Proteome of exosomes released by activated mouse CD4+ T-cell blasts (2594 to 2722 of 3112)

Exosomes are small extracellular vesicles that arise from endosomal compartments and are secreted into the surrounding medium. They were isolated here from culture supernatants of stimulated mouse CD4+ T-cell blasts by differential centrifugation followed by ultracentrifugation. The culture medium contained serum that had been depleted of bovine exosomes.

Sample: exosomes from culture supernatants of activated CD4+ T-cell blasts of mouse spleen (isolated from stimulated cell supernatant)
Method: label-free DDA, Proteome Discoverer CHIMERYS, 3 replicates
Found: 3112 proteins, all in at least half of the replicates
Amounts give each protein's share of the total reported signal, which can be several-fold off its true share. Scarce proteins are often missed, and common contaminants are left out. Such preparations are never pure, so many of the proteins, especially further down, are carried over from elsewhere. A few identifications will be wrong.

{"rank": 2594, "gene_name": "Pias4", "name": "E3 SUMO-protein ligase PIAS4", "abundance (ppm)": 2.3, "annotated_in": "nucleus and pml body"}
{"rank": 2595, "gene_name": "Bcl2l1", "name": "Bcl-2-like protein 1", "abundance (ppm)": 2.3, "annotated_in": "mitochondrion and nucleus"}
{"rank": 2596, "gene_name": "Calhm2", "name": "Calcium homeostasis modulator protein 2", "abundance (ppm)": 2.3, "annotated_in": "cell membrane"}
{"rank": 2597, "gene_name": "Smg8", "name": "Nonsense-mediated mRNA decay factor SMG8", "abundance (ppm)": 2.3, "annotated_in": ""}
{"rank": 2598, "gene_name": "Gfus", "name": "GDP-L-fucose synthase", "abundance (ppm)": 2.3, "annotated_in": ""}
{"rank": 2599, "gene_name": "Dcaf1", "name": "DDB1- and CUL4-associated factor 1", "abundance (ppm)": 2.3, "annotated_in": "cytoplasm and nucleus"}
{"rank": 2600, "gene_name": "Atxn2l", "name": "Ataxin-2-like protein", "abundance (ppm)": 2.3, "annotated_in": "membrane and cytoplasm"}
{"rank": 2601, "gene_name": "Inpp4b", "name": "Type II inositol 3,4-bisphosphate 4-phosphatase", "abundance (ppm)": 2.3, "annotated_in": ""}
{"rank": 2602, "gene_name": "Plekhf2", "name": "Pleckstrin homology domain-containing family F member 2", "abundance (ppm)": 2.3, "annotated_in": "early endosome membrane and endoplasmic reticulum"}
{"rank": 2603, "gene_name": "Sh2d3c", "name": "SH2 domain-containing protein 3C", "abundance (ppm)": 2.3, "annotated_in": "cytoplasm and cell membrane"}
{"rank": 2604, "gene_name": "Tnpo3", "name": "Transportin-3", "abundance (ppm)": 2.3, "annotated_in": "nucleus and cytoplasm"}
{"rank": 2605, "gene_name": "Polr2c", "name": "DNA-directed RNA polymerase II subunit RPB3", "abundance (ppm)": 2.3, "annotated_in": "nucleus"}
{"rank": 2606, "gene_name": "Mrtfb", "name": "Myocardin-related transcription factor B", "abundance (ppm)": 2.2, "annotated_in": "nucleus"}
{"rank": 2607, "gene_name": "Apeh", "name": "Acylamino-acid-releasing enzyme", "abundance (ppm)": 2.2, "annotated_in": "cytoplasm"}
{"rank": 2608, "gene_name": "Tgm2", "name": "Protein-glutamine gamma-glutamyltransferase 2", "abundance (ppm)": 2.2, "annotated_in": "cytoplasm and cytosol"}
{"rank": 2609, "gene_name": "Madd", "name": "MAP kinase-activating death domain protein", "abundance (ppm)": 2.2, "annotated_in": "cell membrane and cytoplasm"}
{"rank": 2610, "gene_name": "Cers2", "name": "Ceramide synthase 2", "abundance (ppm)": 2.2, "annotated_in": "endoplasmic reticulum"}
{"rank": 2611, "gene_name": "Malt1", "name": "Mucosa-associated lymphoid tissue lymphoma translocation protein 1 homolog", "abundance (ppm)": 2.2, "annotated_in": "cytoplasm and perinuclear region"}
{"rank": 2612, "gene_name": "Abcf2", "name": "ATP-binding cassette sub-family F member 2", "abundance (ppm)": 2.2, "annotated_in": ""}
{"rank": 2613, "gene_name": "Dynll2", "name": "Dynein light chain 2, cytoplasmic", "abundance (ppm)": 2.2, "annotated_in": "cytoplasm and cytoskeleton"}
{"rank": 2614, "gene_name": "Dennd1b", "name": "DENN domain-containing protein 1B", "abundance (ppm)": 2.2, "annotated_in": "cytoplasm and cytosol"}
{"rank": 2615, "gene_name": "Atp2c1", "name": "Calcium-transporting ATPase type 2C member 1", "abundance (ppm)": 2.2, "annotated_in": "Golgi"}
{"rank": 2616, "gene_name": "Heg1", "name": "Protein HEG homolog 1", "abundance (ppm)": 2.2, "annotated_in": "cell membrane and cell junction"}
{"rank": 2617, "gene_name": "Jpt2", "name": "Jupiter microtubule associated homolog 2", "abundance (ppm)": 2.2, "annotated_in": "cytoplasm and nucleus"}
{"rank": 2618, "gene_name": "Ddi2", "name": "Protein DDI1 homolog 2", "abundance (ppm)": 2.2, "annotated_in": "cytoplasm and cytosol"}
{"rank": 2619, "gene_name": "Exosc8", "name": "Exosome complex component RRP43", "abundance (ppm)": 2.2, "annotated_in": "cytoplasm and nucleus"}
{"rank": 2620, "gene_name": "Exoc7", "name": "Exocyst complex component 7", "abundance (ppm)": 2.2, "annotated_in": "cytoplasm and cytosol"}
{"rank": 2621, "gene_name": "Dennd4b", "name": "DENN domain-containing protein 4B", "abundance (ppm)": 2.1, "annotated_in": "Golgi"}
{"rank": 2622, "gene_name": "Kcna3", "name": "Potassium voltage-gated channel subfamily A member 3", "abundance (ppm)": 2.1, "annotated_in": "cell membrane"}
{"rank": 2623, "gene_name": "Fbxo21", "name": "F-box only protein 21", "abundance (ppm)": 2.1, "annotated_in": ""}
{"rank": 2624, "gene_name": "Rae1", "name": "mRNA export factor", "abundance (ppm)": 2.1, "annotated_in": "cytoplasm and nucleus"}
{"rank": 2625, "gene_name": "Numb", "name": "Protein numb homolog", "abundance (ppm)": 2.1, "annotated_in": "cell membrane and endosome membrane"}
{"rank": 2626, "gene_name": "Snrnp35", "name": "U11/U12 small nuclear ribonucleoprotein 35 kDa protein", "abundance (ppm)": 2.1, "annotated_in": "nucleus"}
{"rank": 2627, "gene_name": "Dhrs1", "name": "Dehydrogenase/reductase SDR family member 1", "abundance (ppm)": 2.1, "annotated_in": "endoplasmic reticulum"}
{"rank": 2628, "gene_name": "Slfn2", "name": "Schlafen family member 2", "abundance (ppm)": 2.1, "annotated_in": "cytoplasm"}
{"rank": 2629, "gene_name": "Stx7", "name": "Syntaxin-7", "abundance (ppm)": 2.1, "annotated_in": "early endosome membrane"}
{"rank": 2630, "gene_name": "Ndufa5", "name": "NADH dehydrogenase [ubiquinone] 1 alpha subcomplex subunit 5", "abundance (ppm)": 2.1, "annotated_in": "mitochondrion"}
{"rank": 2631, "gene_name": "Ptcd3", "name": "Small ribosomal subunit protein mS39", "abundance (ppm)": 2.1, "annotated_in": "mitochondrion"}
{"rank": 2632, "gene_name": "Ei24", "name": "Etoposide-induced protein 2.4", "abundance (ppm)": 2.1, "annotated_in": "nucleus and cytoplasm"}
{"rank": 2633, "gene_name": "Gtf3c1", "name": "General transcription factor 3C polypeptide 1", "abundance (ppm)": 2, "annotated_in": "nucleus"}
{"rank": 2634, "gene_name": "Slc11a2", "name": "Natural resistance-associated macrophage protein 2", "abundance (ppm)": 2, "annotated_in": "Golgi and early endosome membrane"}
{"rank": 2635, "gene_name": "Polr1a", "name": "DNA-directed RNA polymerase I subunit RPA1", "abundance (ppm)": 2, "annotated_in": "nucleus and nucleolus"}
{"rank": 2636, "gene_name": "Plin3", "name": "Perilipin-3", "abundance (ppm)": 2, "annotated_in": "lipid droplet and endosome membrane"}
{"rank": 2637, "gene_name": "Scarb2", "name": "Lysosome membrane protein 2", "abundance (ppm)": 2, "annotated_in": "lysosome"}
{"rank": 2638, "gene_name": "Akt1", "name": "RAC-alpha serine/threonine-protein kinase", "abundance (ppm)": 2, "annotated_in": "cytoplasm and nucleus"}
{"rank": 2639, "gene_name": "Gnptab", "name": "N-acetylglucosamine-1-phosphotransferase subunits alpha/beta", "abundance (ppm)": 2, "annotated_in": "Golgi"}
{"rank": 2640, "gene_name": "Man1a2", "name": "Mannosyl-oligosaccharide 1,2-alpha-mannosidase IB", "abundance (ppm)": 2, "annotated_in": "Golgi"}
{"rank": 2641, "gene_name": "Mtmr3", "name": "Phosphatidylinositol-3,5-bisphosphate 3-phosphatase MTMR3", "abundance (ppm)": 2, "annotated_in": "cytoplasm and cytosol"}
{"rank": 2642, "gene_name": "Guf1", "name": "Translation factor Guf1, mitochondrial", "abundance (ppm)": 2, "annotated_in": "mitochondrion"}
{"rank": 2643, "gene_name": "Stag1", "name": "Cohesin subunit SA-1", "abundance (ppm)": 2, "annotated_in": "nucleus and chromosome"}
{"rank": 2644, "gene_name": "Parp14", "name": "Protein mono-ADP-ribosyltransferase PARP14", "abundance (ppm)": 2, "annotated_in": "nucleus and cytoplasm"}
{"rank": 2645, "gene_name": "Idh2", "name": "Isocitrate dehydrogenase [NADP], mitochondrial", "abundance (ppm)": 2, "annotated_in": "mitochondrion"}
{"rank": 2646, "gene_name": "Creld2", "name": "Protein disulfide isomerase Creld2", "abundance (ppm)": 2, "annotated_in": "endoplasmic reticulum"}
{"rank": 2647, "gene_name": "Fbxo38", "name": "F-box only protein 38", "abundance (ppm)": 2, "annotated_in": "cytoplasm and cytosol"}
{"rank": 2648, "gene_name": "Cyth4", "name": "Cytohesin-4", "abundance (ppm)": 2, "annotated_in": "cell membrane"}
{"rank": 2649, "gene_name": "Comp", "name": "Cartilage oligomeric matrix protein", "abundance (ppm)": 2, "annotated_in": "secreted and extracellular space"}
{"rank": 2650, "gene_name": "Zdhhc18", "name": "Palmitoyltransferase ZDHHC18", "abundance (ppm)": 2, "annotated_in": "Golgi"}
{"rank": 2651, "gene_name": "Eci1", "name": "Enoyl-CoA delta isomerase 1, mitochondrial", "abundance (ppm)": 2, "annotated_in": "mitochondrion"}
{"rank": 2652, "gene_name": "Septin6", "name": "Septin-6", "abundance (ppm)": 2, "annotated_in": "cytoplasm and cytoskeleton"}
{"rank": 2653, "gene_name": "Utp14a", "name": "U3 small nucleolar RNA-associated protein 14 homolog A", "abundance (ppm)": 2, "annotated_in": "nucleus and nucleolus"}
{"rank": 2654, "gene_name": "Ubtd1", "name": "Ubiquitin domain-containing protein 1", "abundance (ppm)": 2, "annotated_in": ""}
{"rank": 2655, "gene_name": "Prpsap1", "name": "Phosphoribosyl pyrophosphate synthase-associated protein 1", "abundance (ppm)": 2, "annotated_in": ""}
{"rank": 2656, "gene_name": "Trat1", "name": "T-cell receptor-associated transmembrane adapter 1", "abundance (ppm)": 2, "annotated_in": "cell membrane"}
{"rank": 2657, "gene_name": "Il18r1", "name": "Interleukin-18 receptor 1", "abundance (ppm)": 2, "annotated_in": "membrane"}
{"rank": 2658, "gene_name": "Txlna", "name": "Alpha-taxilin", "abundance (ppm)": 1.9, "annotated_in": ""}
{"rank": 2659, "gene_name": "Ccs", "name": "Copper chaperone for superoxide dismutase", "abundance (ppm)": 1.9, "annotated_in": "cytoplasm"}
{"rank": 2660, "gene_name": "Smyd3", "name": "Histone-lysine N-methyltransferase SMYD3", "abundance (ppm)": 1.9, "annotated_in": "cytoplasm and nucleus"}
{"rank": 2661, "gene_name": "Gimap5", "name": "GTPase IMAP family member 5", "abundance (ppm)": 1.9, "annotated_in": "lysosome and endosome"}
{"rank": 2662, "gene_name": "Q3TQI7", "name": "Splicing factor C9orf78 homolog", "abundance (ppm)": 1.9, "annotated_in": "nucleus and chromosome"}
{"rank": 2663, "gene_name": "Fbxo9", "name": "F-box only protein 9", "abundance (ppm)": 1.9, "annotated_in": "cytoplasm"}
{"rank": 2664, "gene_name": "Lrch1", "name": "Leucine-rich repeat and calponin homology domain-containing protein 1", "abundance (ppm)": 1.9, "annotated_in": "cytoplasm"}
{"rank": 2665, "gene_name": "Ube4b", "name": "Ubiquitin conjugation factor E4 B", "abundance (ppm)": 1.9, "annotated_in": "cytoplasm and nucleus"}
{"rank": 2666, "gene_name": "Lats1", "name": "Serine/threonine-protein kinase LATS1", "abundance (ppm)": 1.9, "annotated_in": "cytoplasm and cytoskeleton"}
{"rank": 2667, "gene_name": "Stat6", "name": "Signal transducer and transcription activator 6", "abundance (ppm)": 1.9, "annotated_in": "cytoplasm and nucleus"}
{"rank": 2668, "gene_name": "Trappc6b", "name": "Trafficking protein particle complex subunit 6B", "abundance (ppm)": 1.9, "annotated_in": "Golgi and endoplasmic reticulum"}
{"rank": 2669, "gene_name": "Lrrc8d", "name": "Volume-regulated anion channel subunit LRRC8D", "abundance (ppm)": 1.9, "annotated_in": "cell membrane and endoplasmic reticulum"}
{"rank": 2670, "gene_name": "Lars2", "name": "Probable leucine--tRNA ligase, mitochondrial", "abundance (ppm)": 1.9, "annotated_in": "mitochondrion"}
{"rank": 2671, "gene_name": "Mtor", "name": "Serine/threonine-protein kinase mTOR", "abundance (ppm)": 1.9, "annotated_in": "lysosome and endoplasmic reticulum"}
{"rank": 2672, "gene_name": "Colgalt1", "name": "Procollagen galactosyltransferase 1", "abundance (ppm)": 1.9, "annotated_in": "endoplasmic reticulum"}
{"rank": 2673, "gene_name": "Sgpl1", "name": "Sphingosine-1-phosphate lyase 1", "abundance (ppm)": 1.9, "annotated_in": "endoplasmic reticulum"}
{"rank": 2674, "gene_name": "Uck2", "name": "Uridine-cytidine kinase 2", "abundance (ppm)": 1.9, "annotated_in": ""}
{"rank": 2675, "gene_name": "Steap3", "name": "Metalloreductase STEAP3", "abundance (ppm)": 1.8, "annotated_in": "endosome membrane"}
{"rank": 2676, "gene_name": "Rassf2", "name": "Ras association domain-containing protein 2", "abundance (ppm)": 1.8, "annotated_in": "nucleus and cytoplasm"}
{"rank": 2677, "gene_name": "Ppwd1", "name": "Peptidylprolyl isomerase domain and WD repeat-containing protein 1", "abundance (ppm)": 1.8, "annotated_in": "nucleus"}
{"rank": 2678, "gene_name": "Kpna1", "name": "Importin subunit alpha-5", "abundance (ppm)": 1.8, "annotated_in": "cytoplasm and nucleus"}
{"rank": 2679, "gene_name": "Rab9a", "name": "Ras-related protein Rab-9A", "abundance (ppm)": 1.8, "annotated_in": "cell membrane and endoplasmic reticulum"}
{"rank": 2680, "gene_name": "Ptpmt1", "name": "Phosphatidylglycerophosphatase and protein-tyrosine phosphatase 1", "abundance (ppm)": 1.8, "annotated_in": "mitochondrion"}
{"rank": 2681, "gene_name": "Ddx56", "name": "Probable ATP-dependent RNA helicase DDX56", "abundance (ppm)": 1.8, "annotated_in": "nucleus and nucleolus"}
{"rank": 2682, "gene_name": "Pfdn2", "name": "Prefoldin subunit 2", "abundance (ppm)": 1.8, "annotated_in": "nucleus and cytoplasm"}
{"rank": 2683, "gene_name": "Nudcd1", "name": "NudC domain-containing protein 1", "abundance (ppm)": 1.8, "annotated_in": "cytoplasm and nucleus"}
{"rank": 2684, "gene_name": "Cmtm7", "name": "CKLF-like MARVEL transmembrane domain-containing protein 7", "abundance (ppm)": 1.8, "annotated_in": "membrane"}
{"rank": 2685, "gene_name": "Gpr132", "name": "Probable G-protein coupled receptor 132", "abundance (ppm)": 1.8, "annotated_in": "cell membrane"}
{"rank": 2686, "gene_name": "Igflr1", "name": "IGF-like family receptor 1", "abundance (ppm)": 1.8, "annotated_in": "cell membrane"}
{"rank": 2687, "gene_name": "Ccdc86", "name": "Coiled-coil domain-containing protein 86", "abundance (ppm)": 1.8, "annotated_in": "nucleus and chromosome"}
{"rank": 2688, "gene_name": "Sart3", "name": "Spliceosome associated factor 3, U4/U6 recycling protein", "abundance (ppm)": 1.8, "annotated_in": "nucleus and nucleoplasm"}
{"rank": 2689, "gene_name": "Rabggta", "name": "Geranylgeranyl transferase type-2 subunit alpha", "abundance (ppm)": 1.8, "annotated_in": ""}
{"rank": 2690, "gene_name": "Trappc4", "name": "Trafficking protein particle complex subunit 4", "abundance (ppm)": 1.8, "annotated_in": "postsynaptic cell membrane and Golgi"}
{"rank": 2691, "gene_name": "Asrgl1", "name": "Isoaspartyl peptidase/L-asparaginase", "abundance (ppm)": 1.8, "annotated_in": "cytoplasm"}
{"rank": 2692, "gene_name": "Lrba", "name": "Lipopolysaccharide-responsive and beige-like anchor protein", "abundance (ppm)": 1.8, "annotated_in": "cell membrane and endoplasmic reticulum"}
{"rank": 2693, "gene_name": "Cd80", "name": "T-lymphocyte activation antigen CD80", "abundance (ppm)": 1.8, "annotated_in": "cell membrane"}
{"rank": 2694, "gene_name": "Serpine2", "name": "Glia-derived nexin", "abundance (ppm)": 1.7, "annotated_in": "secreted and extracellular space"}
{"rank": 2695, "gene_name": "S100a4", "name": "Protein S100-A4", "abundance (ppm)": 1.7, "annotated_in": "secreted and nucleus"}
{"rank": 2696, "gene_name": "P04214", "name": "T-cell receptor beta chain V region E1", "abundance (ppm)": 1.7, "annotated_in": ""}
{"rank": 2697, "gene_name": "Asb6", "name": "Ankyrin repeat and SOCS box protein 6", "abundance (ppm)": 1.7, "annotated_in": "cytoplasm"}
{"rank": 2698, "gene_name": "Ube2h", "name": "Ubiquitin-conjugating enzyme E2 H", "abundance (ppm)": 1.7, "annotated_in": ""}
{"rank": 2699, "gene_name": "Znf76", "name": "Zinc finger protein 76", "abundance (ppm)": 1.7, "annotated_in": "nucleus"}
{"rank": 2700, "gene_name": "Igf1r", "name": "Insulin-like growth factor 1 receptor", "abundance (ppm)": 1.7, "annotated_in": "cell membrane"}
{"rank": 2701, "gene_name": "Atg7", "name": "Ubiquitin-like modifier-activating enzyme ATG7", "abundance (ppm)": 1.7, "annotated_in": "cytoplasm and preautophagosomal structure"}
{"rank": 2702, "gene_name": "Slc5a3", "name": "Sodium/myo-inositol cotransporter", "abundance (ppm)": 1.7, "annotated_in": "apical cell membrane and basolateral cell membrane"}
{"rank": 2703, "gene_name": "Nup133", "name": "Nuclear pore complex protein Nup133", "abundance (ppm)": 1.7, "annotated_in": "nucleus and nuclear pore complex"}
{"rank": 2704, "gene_name": "Prmt3", "name": "Protein arginine N-methyltransferase 3", "abundance (ppm)": 1.7, "annotated_in": "cytoplasm and cytosol"}
{"rank": 2705, "gene_name": "Parp9", "name": "Protein mono-ADP-ribosyltransferase PARP9", "abundance (ppm)": 1.7, "annotated_in": "cytoplasm and cytosol"}
{"rank": 2706, "gene_name": "Elp1", "name": "Elongator complex protein 1", "abundance (ppm)": 1.7, "annotated_in": "cytoplasm and nucleus"}
{"rank": 2707, "gene_name": "Slc7a3", "name": "Cationic amino acid transporter 3", "abundance (ppm)": 1.7, "annotated_in": "cell membrane"}
{"rank": 2708, "gene_name": "Rrp1", "name": "Ribosomal RNA processing protein 1 homolog A", "abundance (ppm)": 1.7, "annotated_in": "nucleus and nucleolus"}
{"rank": 2709, "gene_name": "Git2", "name": "ARF GTPase-activating protein GIT2", "abundance (ppm)": 1.7, "annotated_in": ""}
{"rank": 2710, "gene_name": "Dlgap4", "name": "Disks large-associated protein 4", "abundance (ppm)": 1.7, "annotated_in": "membrane"}
{"rank": 2711, "gene_name": "Inpp1", "name": "Inositol polyphosphate 1-phosphatase", "abundance (ppm)": 1.7, "annotated_in": ""}
{"rank": 2712, "gene_name": "Lrp8", "name": "Low-density lipoprotein receptor-related protein 8", "abundance (ppm)": 1.6, "annotated_in": "cell membrane and secreted"}
{"rank": 2713, "gene_name": "Vps45", "name": "Vacuolar protein sorting-associated protein 45", "abundance (ppm)": 1.6, "annotated_in": "Golgi and endosome membrane"}
{"rank": 2714, "gene_name": "Crlf3", "name": "Cytokine receptor-like factor 3", "abundance (ppm)": 1.6, "annotated_in": "cytoplasm"}
{"rank": 2715, "gene_name": "Ap4e1", "name": "AP-4 complex subunit epsilon-1", "abundance (ppm)": 1.6, "annotated_in": "Golgi"}
{"rank": 2716, "gene_name": "Pdcd1", "name": "Programmed cell death protein 1", "abundance (ppm)": 1.6, "annotated_in": "cell membrane"}
{"rank": 2717, "gene_name": "Zc3h11a", "name": "Zinc finger CCCH domain-containing protein 11A", "abundance (ppm)": 1.6, "annotated_in": "nucleus"}
{"rank": 2718, "gene_name": "Ctps2", "name": "CTP synthase 2", "abundance (ppm)": 1.6, "annotated_in": ""}
{"rank": 2719, "gene_name": "Leo1", "name": "RNA polymerase-associated protein LEO1", "abundance (ppm)": 1.6, "annotated_in": "nucleus"}
{"rank": 2720, "gene_name": "Sting1", "name": "Stimulator of interferon genes protein", "abundance (ppm)": 1.6, "annotated_in": "endoplasmic reticulum and cytoplasm"}
{"rank": 2721, "gene_name": "Prrc2a", "name": "Protein PRRC2A", "abundance (ppm)": 1.6, "annotated_in": "cytoplasm and nucleus"}
{"rank": 2722, "gene_name": "Tollip", "name": "Toll-interacting protein", "abundance (ppm)": 1.6, "annotated_in": "cytoplasm and endosome"}